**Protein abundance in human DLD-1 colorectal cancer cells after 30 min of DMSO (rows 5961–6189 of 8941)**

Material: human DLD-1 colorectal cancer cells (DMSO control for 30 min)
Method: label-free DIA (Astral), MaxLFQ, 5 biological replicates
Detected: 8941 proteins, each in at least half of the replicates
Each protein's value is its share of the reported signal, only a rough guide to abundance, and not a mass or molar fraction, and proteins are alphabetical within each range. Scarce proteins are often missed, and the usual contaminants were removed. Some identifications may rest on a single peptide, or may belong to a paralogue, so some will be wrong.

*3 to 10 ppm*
gene_name,name
ACAD11,Acyl-CoA dehydrogenase family member 11
ACOT11,Acyl-coenzyme A thioesterase 11
ACOT4,Peroxisomal succinyl-coenzyme A thioesterase
ADGRA3,Adhesion G protein-coupled receptor A3
AGFG2,Arf-GAP domain and FG repeat-containing protein 2
AIRIM,AFG2-interacting ribosome maturation factor
AKIRIN2,Akirin-2
ALG12,"Dol-P-Man:Man(7)GlcNAc(2)-PP-Dol alpha-1,6-mannosyltransferase"
ALKBH8,tRNA (carboxymethyluridine(34)-5-O)-methyltransferase ALKBH8
ANKIB1,Ankyrin repeat and IBR domain-containing protein 1
ANKRD39,Ankyrin repeat domain-containing protein 39
ANXA8,Annexin A8
AP3S2,AP-3 complex subunit sigma-2
APH1A,Gamma-secretase subunit APH-1A
ARB2A,Cotranscriptional regulator ARB2A
ARHGAP27,Rho GTPase-activating protein 27
ARHGEF11,Rho guanine nucleotide exchange factor 11
ARID4B,AT-rich interactive domain-containing protein 4B
ARVCF,Splicing regulator ARVCF
ASAP2,"Arf-GAP with SH3 domain, ANK repeat and PH domain-containing protein 2"
ASCC1,Activating signal cointegrator 1 complex subunit 1
ATP9B,Probable phospholipid-transporting ATPase IIB
ATRIP,ATR-interacting protein
AVL9,Late secretory pathway protein AVL9 homolog
BCL2L12,Bcl-2-like protein 12
BORCS8,BLOC-1-related complex subunit 8
BRAP,BRCA1-associated protein
BRD1,Bromodomain-containing protein 1
BRD7,Bromodomain-containing protein 7
C11orf52,Uncharacterized protein C11orf52
C14orf119,Uncharacterized protein C14orf119
C18orf21,UPF0711 protein C18orf21
C18orf32,UPF0729 protein C18orf32
C2CD2L,Phospholipid transfer protein C2CD2L
C4orf33,UPF0462 protein C4orf33
CAMKK1,Calcium/calmodulin-dependent protein kinase kinase 1
CCNC,Cyclin-C
CDK16,Cyclin-dependent kinase 16
CDK8,Cyclin-dependent kinase 8
CDR2L,Cerebellar degeneration-related protein 2-like
CENPE,Centromere-associated protein E
CENPQ,Centromere protein Q
CIAO3,Cytosolic iron-sulfur assembly component 3
CLEC16A,Protein CLEC16A
CNKSR1,Connector enhancer of kinase suppressor of ras 1
CNOT4,CCR4-NOT transcription complex subunit 4
COA1,Cytochrome c oxidase assembly factor 1 homolog
CPTP,Ceramide-1-phosphate transfer protein
CRADD,Death domain-containing protein CRADD
CTU2,Cytoplasmic tRNA 2-thiolation protein 2
DCP2,m7GpppN-mRNA hydrolase
DCTN5,Dynactin subunit 5
DDHD1,Phospholipase DDHD1
DHTKD1,2-oxoadipate dehydrogenase complex component E1
DHX40,Probable ATP-dependent RNA helicase DHX40
DMAC2,Distal membrane-arm assembly complex protein 2
DNAJB4,DnaJ homolog subfamily B member 4
DOCK6,Dedicator of cytokinesis protein 6
DOT1L,"Histone-lysine N-methyltransferase, H3 lysine-79 specific"
DTNB,Dystrobrevin beta
EFCAB14,EF-hand calcium-binding domain-containing protein 14
EFNA1,Ephrin-A1
EML3,Echinoderm microtubule-associated protein-like 3
ESS2,Splicing factor ESS-2 homolog
FAAH,Fatty-acid amide hydrolase 1
FAM111B,Serine protease FAM111B
FAM234B,Protein FAM234B
FAM83B,Protein FAM83B
FARP2,"FERM, ARHGEF and pleckstrin domain-containing protein 2"
FBXL20,F-box/LRR-repeat protein 20
FBXO45,F-box/SPRY domain-containing protein 1
FITM2,Acyl-coenzyme A diphosphatase FITM2
GABARAP,Gamma-aminobutyric acid receptor-associated protein
GATM,"Glycine amidinotransferase, mitochondrial"
GGNBP2,Gametogenetin-binding protein 2
GMEB2,Glucocorticoid modulatory element-binding protein 2
GNPTG,N-acetylglucosamine-1-phosphotransferase subunit gamma
GORASP1,Golgi reassembly-stacking protein 1
GRAMD1C,Protein Aster-C
GRK6,G protein-coupled receptor kinase 6
GSE1,Genetic suppressor element 1
GTF2I,General transcription factor II-I
HAUS2,HAUS augmin-like complex subunit 2
HPGD,15-hydroxyprostaglandin dehydrogenase [NAD(+)]
HPS6,BLOC-2 complex member HPS6
IFI35,Interferon-induced 35 kDa protein
IFIT1,Antiviral innate immune response effector IFIT1
IGFBP2,Insulin-like growth factor-binding protein 2
INO80,Chromatin-remodeling ATPase INO80
KATNA1,Katanin p60 ATPase-containing subunit A1
KBTBD4,Kelch repeat and BTB domain-containing protein 4
KCNAB2,Voltage-gated potassium channel subunit beta-2
LCOR,Ligand-dependent corepressor
LETMD1,LETM1 domain-containing protein 1
LIMCH1,LIM and calponin homology domains-containing protein 1
LMBRD2,G-protein coupled receptor-associated protein LMBRD2
MADD,MAP kinase-activating death domain protein
MAFF,Transcription factor MafF
MAP3K4,Mitogen-activated protein kinase kinase kinase 4
MBD1,Methyl-CpG-binding domain protein 1
MED16,Mediator of RNA polymerase II transcription subunit 16
MED31,Mediator of RNA polymerase II transcription subunit 31
MFSD1,Lysosomal dipeptide transporter MFSD1
MGAT5,"Alpha-1,6-mannosylglycoprotein 6-beta-N-acetylglucosaminyltransferase A"
Mgu,Uroporphyrinogen-III synthase
MRPL34,Large ribosomal subunit protein bL34m
MTCL2,Microtubule cross-linking factor 2
MTFMT,"Methionyl-tRNA formyltransferase, mitochondrial"
MTO1,"5-taurinomethyluridine-[tRNA] synthase subunit MTO1, mitochondrial"
MTRF1L,"Peptide chain release factor 1-like, mitochondrial"
MYO5A,Unconventional myosin-Va
MZT1,Mitotic-spindle organizing protein 1
NAP1L5,Nucleosome assembly protein 1-like 5
NBEAL2,Neurobeachin-like protein 2
NCOR2,Nuclear receptor corepressor 2
NDOR1,NADPH-dependent diflavin oxidoreductase 1
NDUFA1,NADH dehydrogenase [ubiquinone] 1 alpha subcomplex subunit 1
NEK1,Serine/threonine-protein kinase Nek1
NEURL4,Neuralized-like protein 4
NFKBIA,NF-kappa-B inhibitor alpha
NFX1,Transcriptional repressor NF-X1
NKIRAS2,NF-kappa-B inhibitor-interacting Ras-like protein 2
NMI,N-myc-interactor
NOS1AP,Carboxyl-terminal PDZ ligand of neuronal nitric oxide synthase protein
NTHL1,Endonuclease III-like protein 1
OPLAH,5-oxoprolinase
ORAI1,Calcium release-activated calcium channel protein 1
P2RX4,P2X purinoceptor 4
PABIR2,PABIR family member 2
PHAF1,Phagosome assembly factor 1
PHKB,Phosphorylase b kinase regulatory subunit beta
PI4K2B,Phosphatidylinositol 4-kinase type 2-beta
PIBF1,Progesterone-induced-blocking factor 1
PKMYT1,Membrane-associated tyrosine- and threonine-specific cdc2-inhibitory kinase
PLAUR,Urokinase plasminogen activator surface receptor
PLEKHA6,Pleckstrin homology domain-containing family A member 6
POLG2,DNA polymerase subunit gamma-2
PPP1R3D,Protein phosphatase 1 regulatory subunit 3D
PPP3CB,Serine/threonine-protein phosphatase 2B catalytic subunit beta isoform
PPP3CC,Serine/threonine-protein phosphatase 2B catalytic subunit gamma isoform
PRAG1,Inactive tyrosine-protein kinase PRAG1
PRDM10,PR domain zinc finger protein 10
PROSER1,Proline and serine-rich protein 1
PRR15,Proline-rich protein 15
PRR36,Proline-rich protein 36
PTAR1,Protein prenyltransferase alpha subunit repeat-containing protein 1
PTBP2,Polypyrimidine tract-binding protein 2
PTCD2,"Pentatricopeptide repeat-containing protein 2, mitochondrial"
PUS10,tRNA pseudouridine synthase Pus10
PYCARD,Apoptosis-associated speck-like protein containing a CARD
Q6ZSR9,Uncharacterized protein FLJ45252
R3HDM1,R3H domain-containing protein 1
RBM45,RNA-binding protein 45
RBPMS,RNA-binding protein with multiple splicing
RCCD1,RCC1 domain-containing protein 1
RCHY1,RING finger and CHY zinc finger domain-containing protein 1
RNF167,E3 ubiquitin-protein ligase RNF167
RNF169,E3 ubiquitin-protein ligase RNF169
RP9,Retinitis pigmentosa 9 protein
RUNX1,Runt-related transcription factor 1
RXRA,Retinoic acid receptor RXR-alpha
RYBP,RING1 and YY1-binding protein
SAC3D1,SAC3 domain-containing protein 1
SDHAF3,"Succinate dehydrogenase assembly factor 3, mitochondrial"
SEC14L1,SEC14-like protein 1
SEC22A,Vesicle-trafficking protein SEC22a
SHARPIN,Sharpin
SINHCAF,SIN3-HDAC complex-associated factor
SIRT2,NAD-dependent protein deacetylase sirtuin-2
SKIC2,Superkiller complex protein 2
SLC12A9,Solute carrier family 12 member 9
SLC27A3,Long-chain fatty acid transport protein 3
SMURF2,E3 ubiquitin-protein ligase SMURF2
SNRNP48,U11/U12 small nuclear ribonucleoprotein 48 kDa protein
SNX21,Sorting nexin-21
SOWAHC,Ankyrin repeat domain-containing protein SOWAHC
SPEN,Msx2-interacting protein
SPIRE1,Protein spire homolog 1
SRCIN1,SRC kinase signaling inhibitor 1
SSBP4,Single-stranded DNA-binding protein 4
STK17A,Serine/threonine-protein kinase 17A
TAF1,Transcription initiation factor TFIID subunit 1
TAOK2,Serine/threonine-protein kinase TAO2
TCF12,Transcription factor 12
TDG,G/T mismatch-specific thymine DNA glycosylase
TGFB1,Transforming growth factor beta-1 proprotein
THAP12,52 kDa repressor of the inhibitor of the protein kinase
THTPA,Thiamine-triphosphatase
TMEM160,Transmembrane protein 160
TMEM223,Transmembrane protein 223
TMEM35B,Transmembrane protein 35B
TMT1A,Thiol S-methyltransferase TMT1A
TNFRSF12A,Tumor necrosis factor receptor superfamily member 12A
TOB2,Protein Tob2
TP53I11,Tumor protein p53-inducible protein 11
TRAPPC6A,Trafficking protein particle complex subunit 6A
TRPT1,tRNA 2'-phosphotransferase 1
TSPAN13,Tetraspanin-13
TTC13,Tetratricopeptide repeat protein 13
TTC21B,Tetratricopeptide repeat protein 21B
TTC39C,Tetratricopeptide repeat protein 39C
TTK,Dual specificity protein kinase TTK
TTYH3,Protein tweety homolog 3
TUFT1,Tuftelin
TULP3,Tubby-related protein 3
TXNDC16,Thioredoxin domain-containing protein 16
UBAP1,Ubiquitin-associated protein 1
UBXN8,UBX domain-containing protein 8
ULBP2,UL16-binding protein 2
ULBP3,UL16-binding protein 3
USP3,Ubiquitin carboxyl-terminal hydrolase 3
USP40,Ubiquitin carboxyl-terminal hydrolase 40
VARS2,"Valine--tRNA ligase, mitochondrial"
VGLL4,Transcription cofactor vestigial-like protein 4
WDR41,WD repeat-containing protein 41
WDR47,WD repeat-containing protein 47
WDSUB1,"WD repeat, SAM and U-box domain-containing protein 1"
WDTC1,WD and tetratricopeptide repeats protein 1
WNK2,Serine/threonine-protein kinase WNK2
WWC2,Protein WWC2
ZFAND1,AN1-type zinc finger protein 1
ZFP36L1,mRNA decay activator protein ZFP36L1
ZNF195,Zinc finger protein 195
ZNF346,Zinc finger protein 346
ZNF384,Zinc finger protein 384
ZNF592,Zinc finger protein 592
ZNF768,Zinc finger protein 768
ZNFX1,NFX1-type zinc finger-containing protein 1
ZNHIT3,Zinc finger HIT domain-containing protein 3